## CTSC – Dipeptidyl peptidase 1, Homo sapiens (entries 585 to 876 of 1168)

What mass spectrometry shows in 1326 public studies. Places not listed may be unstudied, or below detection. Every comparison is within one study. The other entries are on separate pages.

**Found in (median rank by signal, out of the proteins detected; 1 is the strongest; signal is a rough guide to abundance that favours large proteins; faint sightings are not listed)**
RKO cells	rank 2600 of 7100 (4 studies, 1900 to 3800)
LX-2 cells	rank 2600 of 7300 (2 studies, 2000 to 3200)
skeletal muscle	rank 1700 of 3200 (3 studies, 1300 to 2900)
Huh-7 Lunet cells	rank 1600 of 2700 (1 study)
143B cells	rank 2100 of 4500 (1 study)
exocrine pancreas parenchyma	rank 1500 of 2500 (1 study)
low-grade serous ovarian cancer cells	rank 1800 of 3400 (1 study)
T-ALL cells	rank 2700 of 7500 (1 study)
Ishikawa cells	rank 2300 of 5400 (2 studies, 1200 to 3300)
adrenal medulla	rank 1500 of 2400 (1 study)
neuroblastoma cells	rank 1900 of 3800 (1 study)
SW48 cells	rank 1800 of 3400 (1 study)
HFFF-TERT fibroblasts (Homo sapiens with Human betaherpesvirus 5)	rank 2600 of 7000 (2 studies, 2100 to 3100)
HPAC cells	rank 1500 of 2400 (3 studies, 1400 to 1700)
hepatocyte spheroids	rank 1800 of 3400 (2 studies, 1600 to 2000)
intestinal organoid monolayers (Homo sapiens with microbial community)	rank 2500 of 6300 (1 study)
hepatocytes	rank 2000 of 4000 (6 studies, 1700 to 2500)
CD4+ CAR-T cells	rank 2200 of 5100 (1 study)
adipocytes	rank 1900 of 3700 (2 studies, 1100 to 2700)
A549 cells (Homo sapiens with Influenza A virus)	rank 2600 of 7100 (4 studies, 940 to 3400)
aortic valve	rank 2000 of 3800 (1 study)
T-REx-293 cells	rank 2700 of 7100 (2 studies, 1800 to 3500)
cancer cell lines	rank 2700 of 6900 (2 studies, 2200 to 3100)
jejunal mucosa	rank 2600 of 6400 (1 study)
AC16 cells (Homo sapiens with Severe acute respiratory syndrome coronavirus 2)	rank 2100 of 4400 (1 study)
A549-ACE2 cells (Homo sapiens with Severe acute respiratory syndrome coronavirus 2)	rank 2400 of 5400 (2 studies, 2300 to 2500)
A549 cells (Homo sapiens with Severe acute respiratory syndrome coronavirus 2)	rank 2300 of 5200 (2 studies, 1900 to 2700)
urothelial cells	rank 2800 of 7500 (1 study)
pancreatic islets	rank 2700 of 6900 (1 study)
bladder cancer cell lines	rank 2300 of 4900 (1 study)
dermal fibroblasts	rank 2400 of 5700 (7 studies, 560 to 3000)
SGBS preadipocytes	rank 1700 of 2600 (1 study)
frontal lobe	rank 1800 of 3000 (1 study)
IMR-90 cells	rank 2800 of 7500 (1 study)
HFFF-TERT fibroblasts (Homo sapiens with Vaccinia virus)	rank 2700 of 6900 (2 studies)
urothelial cells (Homo sapiens with BK polyomavirus)	rank 2800 of 7500 (1 study)
HEK293 Flp-In cells	rank 3000 of 8400 (1 study)
EGI-1 cells	rank 2500 of 5800 (1 study)
OMM2.3 cells	rank 1900 of 3300 (1 study)
blastocyst	rank 2500 of 5800 (1 study)
HFFF-TERT fibroblasts	rank 2700 of 6900 (2 studies, 2700 to 2800)
dermal microvascular endothelial cells	rank 2700 of 6700 (2 studies, 2100 to 3300)
HFFF-TERT fibroblasts (Homo sapiens with human cytomegalovirus)	rank 2500 of 5800 (1 study)
T47D cells	rank 2500 of 5600 (5 studies, 2200 to 3100)
high-grade glioma	rank 2200 of 4600 (1 study)
HEK293T cells	rank 2500 of 5700 (32 studies, middle half 2100 to 3000)
HCT-15 cells	rank 2600 of 5900 (2 studies, 2000 to 3100)
transplanted colon organoids	rank 2300 of 4700 (1 study)
A549-ACE2 cells (Homo sapiens with Severe acute respiratory syndrome-related coronavirus)	rank 2500 of 5700 (1 study)
SiHa cells (Homo sapiens with Human papillomavirus type 16)	rank 2100 of 3900 (1 study)
left atrium	rank 2400 of 5300 (1 study)
prostate	rank 2300 of 4700 (2 studies, 1600 to 3000)
U-87 MG cells	rank 3000 of 7900 (2 studies)
293T cells	rank 2900 of 7600 (1 study)
SK-N-SH cells	rank 1900 of 3300 (1 study)
SK-N-SH cells (Homo sapiens with Severe acute respiratory syndrome coronavirus 2)	rank 2300 of 4600 (1 study)
SW480 cells	rank 2800 of 6900 (7 studies, 960 to 4100)
Expi293F cells	rank 2000 of 3400 (1 study)
293T cells (Homo sapiens with Severe acute respiratory syndrome coronavirus 2)	rank 3000 of 7600 (1 study)
MCF-7 cells	rank 2700 of 6400 (19 studies, middle half 2500 to 3800)
HCT116 cells	rank 2600 of 5900 (24 studies, middle half 1500 to 3300)
A2780 cells	rank 3000 of 7600 (2 studies, 2900 to 3000)
BT-474 cells	rank 2700 of 6100 (3 studies, 2200 to 3100)
colorectal adenoma	rank 2500 of 5200 (2 studies, 1400 to 3600)
A673 cells	rank 2700 of 6300 (1 study)
A549-ACE2 cells	rank 2600 of 5400 (2 studies, 2500 to 2600)
MKL-1 cells (Homo sapiens with Merkel cell polyomavirus)	rank 2200 of 3900 (1 study)
frontal cortex	rank 2600 of 5500 (2 studies, 1600 to 3600)
TT cells	rank 3200 of 8100 (1 study)
SK-N-BE(2) cells (Homo sapiens with Human alphaherpesvirus 3)	rank 2600 of 5600 (1 study)
NCI-H838 cells	rank 2000 of 3100 (1 study)
1321N1 cells	rank 3700 of 11000 (1 study)
occipital artery	rank 2300 of 4200 (1 study)
small airway	rank 1800 of 2600 (1 study)
craniopharyngioma	rank 2100 of 3600 (1 study)
Huh7 cells (Homo sapiens with MERS coronavirus)	rank 3000 of 6900 (1 study)
HEK293T cells (Homo sapiens with Severe acute respiratory syndrome coronavirus 2)	rank 2600 of 5200 (1 study)
heart	rank 2300 of 4200 (1 study)
primary hepatocytes	rank 2700 of 5400 (2 studies, 2500 to 2800)
D283 Med cells	rank 3500 of 9600 (1 study)
Flp-In T-REx 293 cells	rank 3300 of 8300 (1 study)
myocardium	rank 2800 of 6000 (1 study)
SKOV3-IP1 cells	rank 2900 of 6300 (1 study)
JJN-3 cells	rank 3400 of 8400 (1 study)
glioblastoma tumor	rank 2100 of 3100 (1 study)
UM-UC-3 cells	rank 2400 of 4100 (2 studies, 1800 to 3000)
honeycomb cyst airway	rank 2200 of 3500 (1 study)
temporal artery	rank 2400 of 4200 (1 study)
naive T cells	rank 2800 of 5400 (1 study)
PSN1 cells	rank 3500 of 8900 (1 study)
RPMI-8226 cells	rank 2600 of 4900 (3 studies, 330 to 3100)
naive B cells	rank 2200 of 3300 (2 studies, 1100 to 3200)
SK-HEP-1 cells	rank 2300 of 3600 (1 study)
HFFF2 cells (Homo sapiens with Human betaherpesvirus 5)	rank 3100 of 6800 (1 study)
SK-N-SH cells (Homo sapiens with West Nile virus)	rank 2200 of 3200 (1 study)
SK-N-SH cells (Homo sapiens with Japanese encephalitis virus)	rank 2200 of 3200 (1 study)
meninges	rank 2100 of 3100 (1 study)
NCI-H660 cells	rank 3700 of 9500 (1 study)
TIG-3 cells	rank 3100 of 6700 (1 study)
fibroblasts (Homo sapiens with human cytomegalovirus)	rank 3200 of 6600 (1 study)
AGS cells	rank 2800 of 5300 (3 studies, 2600 to 2900)
telencephalic organoids	rank 3000 of 5900 (1 study)
KM12L4a cells	rank 3000 of 5600 (1 study)
fibroblasts (Homo sapiens with Murine respirovirus)	rank 3400 of 7300 (1 study)
bone marrow mesenchymal stromal cells	rank 2800 of 4800 (2 studies, 1800 to 3800)
Hs 578T cells	rank 3100 of 5800 (1 study)
blood	rank 2400 of 3400 (1 study)
NBL-S cells	rank 2600 of 3900 (1 study)
interventricular septum	rank 3000 of 5400 (1 study)
Tig120 fibroblasts	rank 2400 of 3500 (1 study)
right atrium	rank 3000 of 5300 (1 study)
ERα-CALUX cells	rank 2800 of 4700 (1 study)
NALM-6 cells	rank 3800 of 8100 (1 study)
Ewing sarcoma xenograft tumors (Homo sapiens with Mus musculus)	rank 3100 of 5600 (1 study)
HUVEC-CS cells	rank 3200 of 5900 (1 study)
OCI-Ly1 cells	rank 3800 of 7900 (1 study)
skin tumor	rank 3400 of 6500 (1 study)
A549-hACE2 cells	rank 3500 of 6700 (1 study)
SEM cells	rank 3800 of 8100 (1 study)
NCI-H1568 cells	rank 3600 of 7200 (1 study)
synovial fibroblasts	rank 3300 of 6000 (1 study)
MCF7 and T47D cells	rank 3700 of 7400 (1 study)
A549-hACE2 cells (Homo sapiens with Severe acute respiratory syndrome coronavirus 2)	rank 3500 of 6700 (1 study)
sperm	rank 3600 of 6800 (2 studies, 3000 to 4200)
cortical organoids	rank 3000 of 4700 (2 studies, 1800 to 4100)
KURAMOCHI cells	rank 3100 of 5100 (1 study)
H4 cells	rank 3100 of 5100 (1 study)
left ventricle	rank 3300 of 5600 (4 studies, 2500 to 4500)
A549 cells (Homo sapiens with Influenza B virus)	rank 3300 of 5300 (1 study)
pancreatic neuroendocrine neoplasm	rank 3800 of 7000 (1 study)
brain	rank 3700 of 6300 (1 study)
HaCaT cells (Homo sapiens with Human alphaherpesvirus 1)	rank 3800 of 6600 (1 study)
LM2 cells	rank 4000 of 7400 (1 study)
IGROV1 cells	rank 3400 of 5200 (1 study)
jejunal enterocytes	rank 3700 of 6200 (1 study)
A549 cells (Homo sapiens with Simian adenovirus Y25 with Severe acute respiratory syndrome coronavirus 2)	rank 3800 of 6400 (1 study)
JHOC-5 cells	rank 3400 of 5100 (1 study)
iPSC-derived neuronal cells	rank 4200 of 7600 (1 study)
valve interstitial cells	rank 4100 of 7600 (1 study)
cerebral cortex	rank 3700 of 6100 (2 studies, 3500 to 4000)
bone marrow mesenchymal stem cells	rank 4100 of 7100 (1 study)
Mast97 cells	rank 4600 of 8700 (1 study)
OECM-1 cells	rank 4200 of 6700 (1 study)
Ewing sarcoma cells	rank 4400 of 7300 (1 study)
BT-549 cells	rank 4300 of 7000 (1 study)
NCI-H929 cells	rank 4800 of 8500 (1 study)
KCNR cells	rank 4900 of 8700 (1 study)
giant cell tumor of bone cells	rank 4500 of 7000 (1 study)
K029A cells	rank 4300 of 6600 (1 study)
LPS141 cells	rank 4500 of 6600 (1 study)
MAST109 cells	rank 5500 of 8700 (1 study)
LNCaP cells	rank 5700 of 8800 (1 study)

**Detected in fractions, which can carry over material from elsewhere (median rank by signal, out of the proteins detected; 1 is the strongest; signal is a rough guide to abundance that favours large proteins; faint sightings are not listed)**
A549 cells, late endosomes (Homo sapiens with Influenza A virus)	rank 35 of 7200 (1 study)
K562 cells, lysosomes	rank 26 of 3700 (1 study)
MIA PaCa-2 cells, culture medium	rank 29 of 2500 (3 studies, 26 to 80)
bronchial epithelial cells, mucus	rank 38 of 4000 (1 study)
nasal epithelial cells, mucus	rank 52 of 4000 (1 study)
IMR-90 cells, lysosomes	rank 35 of 1300 (1 study)
A549 cells, early endosomes (Homo sapiens with Influenza A virus)	rank 86 of 7400 (1 study)
colorectal cancer organoids, culture medium	rank 73 of 3700 (1 study)
RPE1 cells, DNA-protein cross-links	rank 63 of 2200 (1 study)
bronchial epithelial cells, apical secretome	rank 35 of 500 (1 study)
DiFi cells, supermeres	rank 56 of 1100 (2 studies, 48 to 63)
K562 cells, mitochondria insoluble fraction	rank 92 of 2700 (1 study)
MHCC97L cells, culture medium	rank 59 of 1100 (1 study)
COLO 205 cells, culture medium	rank 89 of 2200 (1 study)
RKO cells, culture medium	rank 89 of 2200 (1 study)
SUIT-2 cells, culture medium	rank 89 of 1900 (1 study)
hTERT-RPE1 cells, culture medium	rank 48 of 540 (1 study)
JEG-3 cells, extracellular vesicles (Homo sapiens with Zika virus)	rank 87 of 1600 (1 study)
HEK293 cells, culture medium	rank 82 of 1300 (1 study)
Huh7 cells, culture medium	rank 99 of 1400 (1 study)
JEG-3 cells, extracellular vesicles	rank 110 of 1600 (1 study)
HT-29 cells, culture medium	rank 130 of 2200 (1 study)
KM12L4a cells, culture medium	rank 160 of 2700 (1 study)
Caco-2 cells, culture medium	rank 140 of 2100 (2 studies, 75 to 210)
RPE-1 cells, culture medium	rank 63 of 410 (1 study)
Capan-2 cells, culture medium	rank 79 of 560 (1 study)
LS1034 cells, culture medium	rank 250 of 5700 (1 study)
MDA-MB-231 cells, culture medium	rank 190 of 2700 (3 studies, 86 to 240)
AsPC-1 cells, culture medium	rank 130 of 1300 (1 study)
pancreatic cancer cell lines, culture medium	rank 200 of 2900 (2 studies, 140 to 260)
K562 cells, mitochondria soluble fraction	rank 180 of 2200 (1 study)
K562 cells, lysosomal insoluble fraction	rank 240 of 3600 (1 study)
K562 cells, mitochondria	rank 220 of 3100 (1 study)
IMR-5 cells, plasma membrane	rank 280 of 4500 (1 study)
MDA-MB-468 cells, culture medium	rank 200 of 2400 (1 study)
H3255 cells, culture medium	rank 120 of 840 (1 study)
NGP cells, plasma membrane	rank 300 of 5500 (1 study)
HaCaT cells, culture medium	rank 140 of 890 (2 studies)
ARPE-19 cells, extracellular vesicles	rank 190 of 1700 (1 study)
H1975 cells, culture medium	rank 140 of 920 (2 studies, 130 to 150)
bronchoalveolar lavage fluid, depleted of abundant proteins	rank 170 of 1200 (2 studies, 140 to 190)
N/TERT keratinocytes, cell surface	rank 260 of 2800 (1 study)
A431 cells, culture medium	rank 160 of 1100 (1 study)
HEK293T cells, culture medium	rank 190 of 1600 (1 study)
H2228 cells, culture medium	rank 180 of 1300 (1 study)
keratinocytes, culture medium	rank 190 of 1400 (2 studies)
NLF cells, plasma membrane	rank 340 of 4300 (1 study)
liver, mitochondria	rank 110 of 480 (1 study)
PANC-1 cells, culture medium	rank 220 of 1600 (3 studies, 80 to 220)
SK-N-AS cells, plasma membrane	rank 360 of 4400 (1 study)
pancreatic ductal adenocarcinoma cells, secretome	rank 300 of 3100 (1 study)
SW1573 cells, culture medium	rank 170 of 970 (1 study)
endometrial stromal cells, culture medium	rank 140 of 620 (1 study)
LN-18 cells, culture medium	rank 130 of 510 (1 study)
SH-SY5Y cells, plasma membrane	rank 380 of 4600 (1 study)
HNSCC cell lines, culture medium	rank 310 of 3000 (1 study)
WI-26 fibroblasts, culture medium	rank 260 of 2000 (1 study)
SK-N-BE(2)-C cells, plasma membrane	rank 420 of 4900 (1 study)
ASC52telo cells, extracellular vesicles	rank 360 of 3700 (1 study)
H1650 cells, culture medium	rank 160 of 730 (1 study)
HPDE cells, culture medium	rank 270 of 2000 (1 study)
SUP-B15 cells, cell surface	rank 300 of 2300 (1 study)
PNT2 cells, membranes	rank 340 of 3000 (1 study)
fibroblasts, culture medium	rank 160 of 620 (1 study)
urine, extracellular vesicles	rank 300 of 2200 (4 studies, 180 to 450)
engineered vascular tissue, soluble extract	rank 580 of 8100 (1 study)
induced pluripotent stem cells, culture medium	rank 270 of 1600 (1 study)
NCI-H358 tumoroids, extracellular matrix extract	rank 360 of 2500 (1 study)
HT-29 cells, extracellular vesicles	rank 360 of 2300 (1 study)
EBV B lymphoblastoid cells, cell surface	rank 390 of 2700 (1 study)
blood plasma, depleted of abundant proteins	rank 350 of 2200 (3 studies, 340 to 360)
NB-19 cells, culture medium	rank 210 of 750 (1 study)
AGS cells, extracellular vesicles (Homo sapiens with Helicobacter pylori)	rank 310 of 1600 (1 study)
kidney organoids, cellular fraction	rank 500 of 4100 (1 study)
lung cancer cell lines, culture medium	rank 510 of 4100 (1 study)
HCC4011 cells, culture medium	rank 240 of 850 (1 study)
myeloma plasma cells, cell surface	rank 360 of 2000 (1 study)
cancer-associated fibroblasts, culture medium	rank 520 of 4100 (1 study)
pancreatic cancer cell lines, cell surface	rank 490 of 3600 (1 study)
BV-173 cells, cell surface	rank 410 of 2500 (1 study)
LoVo cells, culture medium	rank 380 of 2100 (1 study)
3D bone model, culture medium	rank 390 of 2300 (1 study)
HepG2 cells, culture medium	rank 280 of 1100 (1 study)
colorectal cancer cell lines, culture medium	rank 530 of 4100 (1 study)
SW480 cells, culture medium	rank 510 of 3700 (2 studies, 280 to 740)
MOLM-13 cells, mitochondria	rank 410 of 2100 (1 study)
TOM-1 cells, cell surface	rank 440 of 2300 (1 study)
engineered vascular tissue, ECM-enriched extract (guanidine)	rank 820 of 7800 (1 study)
16HBE14o- cells, microvesicles	rank 570 of 3800 (1 study)
HS-5 cells, culture medium	rank 410 of 1900 (1 study)
iPSC-derived cardiomyocytes, culture medium	rank 380 of 1500 (1 study)
AGS cells, extracellular vesicles	rank 380 of 1400 (1 study)
NB-EBC1 cells, plasma membrane	rank 710 of 5000 (1 study)
MHCC97L cells, extracellular vesicles	rank 380 of 1500 (1 study)
NCCIT cells, membranes	rank 590 of 3400 (1 study)
SH-SY5Y cells, cell surface	rank 490 of 2300 (1 study)
pancreatic cancer stem cells, culture medium	rank 380 of 1400 (1 study)
PLB-985 cells, extracellular vesicles	rank 400 of 1500 (1 study)
HEK293T cells, lysosomes	rank 550 of 2700 (1 study)
DiFi cells, extracellular nanoparticles	rank 380 of 1300 (1 study)
neuroblastoma xenograft, plasma membrane	rank 720 of 4500 (1 study)
HBEC34-KT cells, culture medium	rank 400 of 1400 (1 study)
BxPC-3 cells, culture medium	rank 550 of 2600 (1 study)
COLO 205 cells, extracellular vesicles	rank 500 of 2100 (1 study)
pancreatic stellate cells, culture medium	rank 500 of 2100 (1 study)
HEK293T cells, mitochondria	rank 580 of 2800 (1 study)
RPMI 8226 cells, cell surface	rank 610 of 2900 (2 studies, 330 to 900)
kidney organoids, extracellular matrix	rank 680 of 3500 (1 study)
MDS-L cells, nucleus	rank 560 of 2400 (1 study)
NBL-S cells, plasma membrane	rank 800 of 4800 (1 study)
RS4;11 cells, cell surface	rank 590 of 2600 (1 study)
PLB-985 cells, extracellular vesicles (Homo sapiens with Aspergillus fumigatus)	rank 450 of 1500 (1 study)
apoptotic bodies, extracellular vesicles	rank 560 of 2200 (1 study)
metastatic melanoma tissue, extracellular vesicles	rank 920 of 6000 (1 study)
SEM cells, cell surface	rank 580 of 2400 (1 study)
HEK293 cells, mitochondria	rank 730 of 3400 (3 studies, 660 to 1500)
MIHA cells, extracellular vesicles	rank 530 of 1800 (1 study)
breast adipose tissue, extracellular vesicles	rank 600 of 2300 (1 study)
HUVEC, culture medium	rank 720 of 3100 (1 study)
HCT116 cells, membranes	rank 810 of 3800 (1 study)
iPSC-derived astrocytes, extracellular vesicles (Homo sapiens with JC polyomavirus)	rank 820 of 3600 (1 study)
mesenchymal stromal cells, extracellular vesicles	rank 640 of 2200 (1 study)
fibroblasts, organelles	rank 1100 of 6700 (1 study)
AMO-1 cells, cell surface	rank 820 of 3400 (1 study)
dental pulp stem cells, culture medium	rank 680 of 2300 (1 study)
SH-SY5Y cells, mitochondria	rank 800 of 3000 (1 study)
HCT116 cells, cytoplasm	rank 850 of 3200 (1 study)
fibroblasts, organelles (Homo sapiens with Murine respirovirus)	rank 1300 of 6700 (1 study)
PC-3 cells, membranes	rank 1100 of 4600 (1 study)
iPSC-derived cortical neurons, insoluble fraction	rank 930 of 3200 (1 study)
HEK293 cells, soluble fraction	rank 1300 of 4300 (1 study)
IMR-90 cells, soluble fraction	rank 1700 of 7100 (1 study)
foreskin fibroblasts, cytoplasm	rank 1600 of 5900 (1 study)
glioblastoma cells, mitochondria-associated membranes	rank 1800 of 7500 (1 study)

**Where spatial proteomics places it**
lysosome	U2OS cells, Flp-In 293 cells, MRC-5 cells, HFFF2 cells, fibroblasts, liver, HEK293 cells, SGBS adipocytes, SGBS preadipocytes, iNeurons, A549 cells

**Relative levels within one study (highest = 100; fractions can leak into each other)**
biliary tract cancer cell lines 100, thyroid cancer cells 76, haematopoietic and lymphoid cancer cell lines 69, ovary cancer cell lines 49, down to soft tissue cancer cell lines 11
HBMEC/ciB cells crude membranes 100, HBMEC/ciB cells plasma membrane 78, hCMEC/D3 cells crude membranes 60, hCMEC/D3 cells plasma membrane 48
HCC1954 cells 100, HCC70 cells 100, SK-BR-3 cells 75, HCC1569 cells 67, down to HCC1187 cells 27
HCC38 cells 100, SUM149PT cells 96, HCC1143 cells 76, CAL-51 cells 76, down to HCC1419 cells 33
induced pluripotent stem cells 100, neural progenitor cells 11